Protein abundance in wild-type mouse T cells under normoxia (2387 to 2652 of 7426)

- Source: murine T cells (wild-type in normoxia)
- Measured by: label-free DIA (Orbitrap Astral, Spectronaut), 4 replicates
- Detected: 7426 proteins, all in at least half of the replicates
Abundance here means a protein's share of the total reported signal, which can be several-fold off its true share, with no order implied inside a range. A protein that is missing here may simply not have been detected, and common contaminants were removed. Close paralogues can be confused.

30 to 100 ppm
- Aarsd1 (Alanyl-tRNA editing protein Aarsd1)
- Acbd3 (Golgi resident protein GCP60)
- Adgre5 (Adhesion G protein-coupled receptor E5)
- Ahctf1 (Protein ELYS)
- Alkbh3 (Alpha-ketoglutarate-dependent dioxygenase alkB homolog 3)
- Ankfy1 (Rabankyrin-5)
- Ankle2 (Ankyrin repeat and LEM domain-containing protein 2)
- Ankrd13a (Ankyrin repeat domain-containing protein 13A)
- Ap1g2 (AP-1 complex subunit gamma-like 2)
- Ap1s1 (AP-1 complex subunit sigma-1A)
- Ap3d1 (AP-3 complex subunit delta-1)
- Ap3s1 (AP-3 complex subunit sigma-1)
- Aqr (RNA helicase aquarius)
- Arl2 (ADP-ribosylation factor-like protein 2)
- Armc10 (Armadillo repeat-containing protein 10)
- Arpc1a (Actin-related protein 2/3 complex subunit 1A)
- Bnip1 (Vesicle transport protein SEC20)
- Btf3l4 (Transcription factor BTF3 homolog 4)
- Ccm2 (Cerebral cavernous malformations protein 2 homolog)
- Ccnb1 (G2/mitotic-specific cyclin-B1)
- Ccnt1 (Cyclin-T1)
- Ccs (Copper chaperone for superoxide dismutase)
- Cd247 (T-cell surface glycoprotein CD3 zeta chain)
- Cdc34 (Ubiquitin-conjugating enzyme E2 R1)
- Cdc40 (Pre-mRNA-processing factor 17)
- Cdc73 (Parafibromin)
- Cdkn1a (Cyclin-dependent kinase inhibitor 1)
- Cfap20 (Cilia- and flagella-associated protein 20)
- Chd1 (Chromodomain-helicase-DNA-binding protein 1)
- Chd7 (Chromodomain-helicase-DNA-binding protein 7)
- Chrac1 (Chromatin accessibility complex protein 1)
- Chtop (Chromatin target of PRMT1 protein)
- Ciao1 (Probable cytosolic iron-sulfur protein assembly protein CIAO1)
- Cit (Citron Rho-interacting kinase)
- Cks1b (Cyclin-dependent kinases regulatory subunit 1)
- Cks2 (Cyclin-dependent kinases regulatory subunit 2)
- Clasp2 (CLIP-associating protein 2)
- Clec16a (Protein CLEC16A)
- Clip1 (CAP-Gly domain-containing linker protein 1)
- Cmtm7 (CKLF-like MARVEL transmembrane domain-containing protein 7)
- Cnp (2',3'-cyclic-nucleotide 3'-phosphodiesterase)
- Creb1 (Cyclic AMP-responsive element-binding protein 1)
- Ctdp1 (RNA polymerase II subunit A C-terminal domain phosphatase)
- Ctps2 (CTP synthase 2)
- Ctsw (Cathepsin W)
- Cwc25 (Pre-mRNA-splicing factor CWC25 homolog)
- D8Ertd738e (Leydig cell tumor 10 kDa protein homolog)
- Dcaf1 (DDB1- and CUL4-associated factor 1)
- Ddx51 (ATP-dependent RNA helicase DDX51)
- Ddx54 (ATP-dependent RNA helicase DDX54)
- Decr1 (2,4-dienoyl-CoA reductase [(3E)-enoyl-CoA-producing], mitochondrial)
- Derpc (Decreased expression in renal and prostate cancer protein)
- Dgka (Diacylglycerol kinase alpha)
- Dhcr24 (Delta(24)-sterol reductase)
- Dhx29 (ATP-dependent RNA helicase DHX29)
- Dhx36 (ATP-dependent DNA/RNA helicase DHX36)
- Dna2 (DNA replication ATP-dependent helicase/nuclease DNA2)
- Dnaaf10 (Dynein axonemal assembly factor 10)
- Dnaja3 (DnaJ homolog subfamily A member 3, mitochondrial)
- Dock11 (Dedicator of cytokinesis protein 11)
- Dohh (Deoxyhypusine hydroxylase)
- Dtd1 (D-aminoacyl-tRNA deacylase 1)
- Dtx3l (E3 ubiquitin-protein ligase DTX3L)
- Eea1 (Early endosome antigen 1)
- Eefsec (Selenocysteine-specific elongation factor)
- Ehd4 (EH domain-containing protein 4)
- Epb41l2 (Band 4.1-like protein 2)
- Ermp1 (Endoplasmic reticulum metallopeptidase 1)
- Esf1 (ESF1 homolog)
- Ethe1 (Persulfide dioxygenase ETHE1, mitochondrial)
- Exoc4 (Exocyst complex component 4)
- Exosc2 (Exosome complex component RRP4)
- Fads2 (Acyl-CoA 6-desaturase)
- Fam114a2 (Protein FAM114A2)
- Fcf1 (rRNA-processing protein FCF1 homolog)
- Fcho1 (F-BAR domain only protein 1)
- Fyco1 (FYVE and coiled-coil domain-containing protein 1)
- Gabarapl2 (Gamma-aminobutyric acid receptor-associated protein-like 2)
- Galk2 (N-acetylgalactosamine kinase)
- Gbp3 (Guanylate-binding protein 3)
- Gcc1 (GRIP and coiled-coil domain-containing protein 1)
- Gclc (Glutamate--cysteine ligase catalytic subunit)
- Gdi1 (Rab GDP dissociation inhibitor alpha)
- Gga3 (ADP-ribosylation factor-binding protein GGA3)
- Gmpr2 (GMP reductase 2)
- Gne (Bifunctional UDP-N-acetylglucosamine 2-epimerase/N-acetylmannosamine kinase)
- Gnl1 (Guanine nucleotide-binding protein-like 1)
- Gnl2 (Nucleolar GTP-binding protein 2)
- Gphn (Gephyrin)
- Grk6 (G protein-coupled receptor kinase 6)
- Grn (Progranulin)
- Gsdmd (Gasdermin-D)
- Gsk3b (Glycogen synthase kinase-3 beta)
- Gtf2b (Transcription initiation factor IIB)
- Gtf2e1 (General transcription factor IIE subunit 1)
- Hacd3 (Very-long-chain (3R)-3-hydroxyacyl-CoA dehydratase 3)
- Hectd1 (E3 ubiquitin-protein ligase HECTD1)
- Herc2 (E3 ubiquitin-protein ligase HERC2)
- Hexim1 (Protein HEXIM1)
- Higd1a (HIG1 domain family member 1A, mitochondrial)
- Hip1r (Huntingtin-interacting protein 1-related protein)
- Htatip2 (Protein HTATIP2)
- Htatsf1 (17S U2 SnRNP complex component HTATSF1)
- Ints1 (Integrator complex subunit 1)
- Ints2 (Integrator complex subunit 2)
- Isca2 (Iron-sulfur cluster assembly 2 homolog, mitochondrial)
- Isy1 (Pre-mRNA-splicing factor ISY1 homolog)
- Kat7 (Histone acetyltransferase KAT7)
- Kdm2a (Lysine-specific demethylase 2A)
- Kdm3a (Lysine-specific demethylase 3A)
- Kdm3b (Lysine-specific demethylase 3B)
- Kif22 (Kinesin-like protein KIF22)
- Letm1 (Mitochondrial proton/calcium exchanger protein)
- Lrba (Lipopolysaccharide-responsive and beige-like anchor protein)
- Lsg1 (Large subunit GTPase 1 homolog)
- Ltn1 (E3 ubiquitin-protein ligase listerin)
- Ly9 (T-lymphocyte surface antigen Ly-9)
- Mapkapk2 (MAP kinase-activated protein kinase 2)
- Mark2 (Serine/threonine-protein kinase MARK2)
- Mavs (Mitochondrial antiviral-signaling protein)
- Mdc1 (Mediator of DNA damage checkpoint protein 1)
- Meaf6 (Chromatin modification-related protein MEAF6)
- Mettl1 (tRNA (guanine-N(7)-)-methyltransferase)
- Mettl16 (RNA N(6)-adenosine-methyltransferase METTL16)
- Mndal (Myeloid cell nuclear differentiation antigen-like protein)
- Mob1a (MOB kinase activator 1A)
- Mpdu1 (Mannose-P-dolichol utilization defect 1 protein)
- Mrpl4 (Large ribosomal subunit protein uL4m)
- Mrpl41 (Large ribosomal subunit protein mL41)
- Mrpl9 (Large ribosomal subunit protein bL9m)
- Mrps22 (Small ribosomal subunit protein mS22)
- Mrps23 (Small ribosomal subunit protein mS23)
- Mrps6 (Small ribosomal subunit protein bS6m)
- Msto1 (Protein misato homolog 1)
- Mta1 (Metastasis-associated protein MTA1)
- Myd88 (Myeloid differentiation primary response protein MyD88)
- Myo18a (Unconventional myosin-XVIIIa)
- Myo9b (Unconventional myosin-IXb)
- Ncapd3 (Condensin-2 complex subunit D3)
- Ncbp3 (Nuclear cap-binding protein subunit 3)
- Ndufa6 (NADH dehydrogenase [ubiquinone] 1 alpha subcomplex subunit 6)
- Ndufab1 (Acyl carrier protein, mitochondrial)
- Ndufb11 (NADH dehydrogenase [ubiquinone] 1 beta subcomplex subunit 11, mitochondrial)
- Ndufb9 (NADH dehydrogenase [ubiquinone] 1 beta subcomplex subunit 9)
- Nedd4 (E3 ubiquitin-protein ligase NEDD4)
- Nek9 (Serine/threonine-protein kinase Nek9)
- Nelfa (Negative elongation factor A)
- Nfyc (Nuclear transcription factor Y subunit gamma)
- Nipal3 (NIPA-like protein 3)
- Nit2 (Omega-amidase NIT2)
- Nmral1 (NmrA-like family domain-containing protein 1)
- Nmt2 (Glycylpeptide N-tetradecanoyltransferase 2)
- Nptn (Neuroplastin)
- Nrbp1 (Nuclear receptor-binding protein)
- Nsd3 (Histone-lysine N-methyltransferase NSD3)
- Ntan1 (Protein N-terminal asparagine amidohydrolase)
- Nudt3 (Diphosphoinositol polyphosphate phosphohydrolase 1)
- Nudt9 (ADP-ribose pyrophosphatase, mitochondrial)
- Nup188 (Nucleoporin NUP188)
- Oas3 (2'-5'-oligoadenylate synthase 3)
- Osbp (Oxysterol-binding protein 1)
- Padi2 (Protein-arginine deiminase type-2)
- Paip2b (Polyadenylate-binding protein-interacting protein 2B)
- Paox (Peroxisomal N(1)-acetyl-spermine/spermidine oxidase)
- Pbrm1 (Protein polybromo-1)
- Pdk1 ([Pyruvate dehydrogenase (acetyl-transferring)] kinase isozyme 1, mitochondrial)
- Pdlim2 (PDZ and LIM domain protein 2)
- Pdxk (Pyridoxal kinase)
- Pex14 (Peroxisomal membrane protein PEX14)
- Pfkm (ATP-dependent 6-phosphofructokinase, muscle type)
- Pgm2 (Phosphopentomutase)
- Pi4ka (Phosphatidylinositol 4-kinase alpha)
- Pigt (GPI-anchor transamidase component PIGT)
- Pik3r1 (Phosphatidylinositol 3-kinase regulatory subunit alpha)
- Plek (Pleckstrin)
- Plekho2 (Pleckstrin homology domain-containing family O member 2)
- Plk1 (Serine/threonine-protein kinase PLK1)
- Pnpt1 (Polyribonucleotide nucleotidyltransferase 1, mitochondrial)
- Polr1c (DNA-directed RNA polymerases I and III subunit RPAC1)
- Polr2g (DNA-directed RNA polymerase II subunit RPB7)
- Polr2l (DNA-directed RNA polymerases I, II, and III subunit RPABC5)
- Ppil4 (Peptidyl-prolyl cis-trans isomerase-like 4)
- Ppp2r5a (Serine/threonine-protein phosphatase 2A 56 kDa regulatory subunit alpha isoform)
- Ppwd1 (Peptidylprolyl isomerase domain and WD repeat-containing protein 1)
- Preb (Guanine nucleotide-exchange factor SEC12)
- Prkaa1 (5'-AMP-activated protein kinase catalytic subunit alpha-1)
- Prkar2a (cAMP-dependent protein kinase type II-alpha regulatory subunit)
- Prkcd (Protein kinase C delta type)
- Prkd2 (Serine/threonine-protein kinase D2)
- Prrc2a (Protein PRRC2A)
- Psd4 (PH and SEC7 domain-containing protein 4)
- Psmd10 (26S proteasome non-ATPase regulatory subunit 10)
- Ptk2b (Protein-tyrosine kinase 2-beta)
- Ptpn11 (Tyrosine-protein phosphatase non-receptor type 11)
- Ptprcap (Protein tyrosine phosphatase receptor type C-associated protein)
- Pus7 (Pseudouridylate synthase 7 homolog)
- Pxn (Paxillin)
- Qki (KH domain-containing RNA-binding protein QKI)
- Rab4b (Ras-related protein Rab-4B)
- Rab6a (Ras-related protein Rab-6A)
- Rbms1 (RNA-binding motif, single-stranded-interacting protein 1)
- Rel (Proto-oncogene c-Rel)
- Ric8a (Chaperone Ric-8A)
- Riox1 (Ribosomal oxygenase 1)
- Ripk1 (Receptor-interacting serine/threonine-protein kinase 1)
- Rock1 (Rho-associated protein kinase 1)
- Rpap1 (RNA polymerase II-associated protein 1)
- Rps6ka4 (Ribosomal protein S6 kinase alpha-4)
- Rragc (Ras-related GTP-binding protein C)
- Rwdd4 (RWD domain-containing protein 4)
- Sec11c (Signal peptidase complex catalytic subunit SEC11C)
- Senp3 (Sentrin-specific protease 3)
- Sfr1 (Swi5-dependent recombination DNA repair protein 1 homolog)
- Sh3glb2 (Endophilin-B2)
- Sh3pxd2a (SH3 and PX domain-containing protein 2A)
- Shcbp1 (SHC SH2 domain-binding protein 1)
- Slc25a1 (Tricarboxylate transport protein, mitochondrial)
- Slc29a1 (Equilibrative nucleoside transporter 1)
- Slc44a2 (Choline transporter-like protein 2)
- Smad2 (Mothers against decapentaplegic homolog 2)
- Smarcal1 (SWI/SNF-related matrix-associated actin-dependent regulator of chromatin subfamily A-like protein 1)
- Snx27 (Sorting nexin-27)
- Snx9 (Sorting nexin-9)
- Sp1 (Transcription factor Sp1)
- Sptlc2 (Serine palmitoyltransferase 2)
- Spty2d1 (Protein SPT2 homolog)
- Srpk2 (SRSF protein kinase 2)
- Suox (Sulfite oxidase, mitochondrial)
- Suv39h1 (Histone-lysine N-methyltransferase SUV39H1)
- Swap70 (Switch-associated protein 70)
- Syne3 (Nesprin-3)
- Tbc1d1 (TBC1 domain family member 1)
- Tbl2 (Transducin beta-like protein 2)
- Thoc3 (THO complex subunit 3)
- Thumpd3 (tRNA (guanine(6)-N(2))-methyltransferase THUMP3)
- Tm9sf4 (Transmembrane 9 superfamily member 4)
- Tmem209 (Transmembrane protein 209)
- Tmem214 (Transmembrane protein 214)
- Tnpo2 (Transportin-2)
- Tnrc6a (Trinucleotide repeat-containing gene 6A protein)
- Tpp1 (Tripeptidyl-peptidase 1)
- Trappc1 (Trafficking protein particle complex subunit 1)
- Trmt5 (tRNA (guanine(37)-N(1))-methyltransferase)
- Trp53i11 (Tumor protein p53-inducible protein 11)
- Tsg101 (Tumor susceptibility gene 101 protein)
- Tsr2 (Pre-rRNA-processing protein TSR2 homolog)
- Tulp3 (Tubby-related protein 3)
- Txndc9 (Thioredoxin domain-containing protein 9)
- Uba5 (Ubiquitin-like modifier-activating enzyme 5)
- Ube2e1 (Ubiquitin-conjugating enzyme E2 E1)
- Ube2g1 (Ubiquitin-conjugating enzyme E2 G1)
- Ube2o ((E3-independent) E2 ubiquitin-conjugating enzyme UBE2O)
- Ube4b (Ubiquitin conjugation factor E4 B)
- Ubl4a (Ubiquitin-like protein 4A)
- Ubl5 (Ubiquitin-like protein 5)
- Ubqln2 (Ubiquilin-2)
- Ubr5 (E3 ubiquitin-protein ligase UBR5)
- Unc13d (Protein unc-13 homolog D)
- Usp47 (Ubiquitin carboxyl-terminal hydrolase 47)
- Vamp8 (Vesicle-associated membrane protein 8)
- Ythdf1 (YTH domain-containing family protein 1)
- Zc3h14 (Zinc finger CCCH domain-containing protein 14)
- Zmat2 (Zinc finger matrin-type protein 2)
- Znf330 (Zinc finger protein 330)
- Znf638 (Zinc finger protein 638)
- Zw10 (Centromere/kinetochore protein zw10 homolog)